**Rattus norvegicus Spermatogenesis-defective protein 39 homolog (Vipas39)**

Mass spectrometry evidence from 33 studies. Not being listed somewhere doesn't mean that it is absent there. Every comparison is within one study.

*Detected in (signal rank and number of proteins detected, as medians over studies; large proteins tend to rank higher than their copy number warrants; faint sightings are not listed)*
- lateral septum | rank 1300 of 3800 (1 study)
- neurointermediate lobe of pituitary | rank 1800 of 7000 (1 study)
- PC12 cells | rank 1100 of 1900 (1 study)
- heart left ventricle | rank 1800 of 3300 (1 study)
- frontal cortex | rank 2500 of 5800 (2 studies, 1600 to 3300)
- nucleus accumbens | rank 2600 of 5900 (2 studies, 2300 to 2800)
- INS-1 832/13 cells | rank 2000 of 3200 (1 study)
- brain | rank 2700 of 5500 (2 studies, 1900 to 3600)
- INS-1E cells | rank 3800 of 10000 (1 study)
- hippocampus | rank 2800 of 5200 (6 studies, 2000 to 3300)
- medial amygdala | rank 2900 of 4500 (1 study)
- heart | rank 3200 of 5700 (2 studies, 3200 to 3300)
- cortical neurons | rank 2900 of 4700 (1 study)
- cultured neuronal cells | rank 3500 of 6300 (1 study)
- cerebellar white matter | rank 3100 of 4900 (1 study)
- heart primordium | rank 4100 of 7200 (1 study)
- NR8383 cells | rank 3900 of 6000 (1 study)
- cardiomyocytes | rank 3700 of 5500 (1 study)
- kidney tubules | rank 4000 of 5900 (1 study)
- spinal cord | rank 4200 of 6200 (3 studies, 2600 to 4700)
- glomerulus | rank 4200 of 6200 (1 study)
- primitive heart tube | rank 4600 of 7100 (1 study)

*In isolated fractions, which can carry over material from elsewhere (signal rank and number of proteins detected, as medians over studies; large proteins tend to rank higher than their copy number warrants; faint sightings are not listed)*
- brain, synaptic vesicles | rank 310 of 3200 (1 study)
- frontal cortex, synaptosomes | rank 1800 of 6700 (1 study)
- INS-1E cells, cytoplasm | rank 1900 of 6800 (1 study)

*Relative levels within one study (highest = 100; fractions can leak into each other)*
- fractions of INS-1E cells: cytoplasm 100, whole 38, membranes 8, nucleus 7

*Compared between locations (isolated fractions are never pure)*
- synaptic vesicle fraction vs synaptosome fraction, in Rattus norvegicus brain: 3.2-fold higher (n=3)
- cytoplasm vs total lysate, in Rattus norvegicus INS-1E cells: 2-fold higher (n=3)
- membrane fraction vs total lysate, in Rattus norvegicus INS-1E cells: 6.1-fold lower (n=3)
- nucleus vs total lysate, in Rattus norvegicus INS-1E cells: 5.7-fold lower (n=3)

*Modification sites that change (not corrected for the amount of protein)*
- S119 phosphorylation (Q5PQN6): berberine vs untreated, in differentiated rat L6 myotubes: 2.1-fold higher (n=4)
- S119 phosphorylation (Q5PQN6): DNP vs untreated, in differentiated rat L6 myotubes: 2.8-fold higher (n=4)
- S119 phosphorylation (Q5PQN6): aripiprazole vs untreated, in differentiated rat L6 myotubes: 2.6-fold higher (n=4)
- S122 phosphorylation (Q5PQN6): berberine vs untreated, in differentiated rat L6 myotubes: 2.8-fold higher (n=4)
- S122 phosphorylation (Q5PQN6): DNP vs untreated, in differentiated rat L6 myotubes: 4.1-fold higher (n=4)
- S122 phosphorylation (Q5PQN6): aripiprazole vs untreated, in differentiated rat L6 myotubes: 2.3-fold higher (n=4)
- S122 phosphorylation (Q5PQN6): thapsigargin vs untreated, in differentiated rat L6 myotubes: 2.2-fold higher (n=4)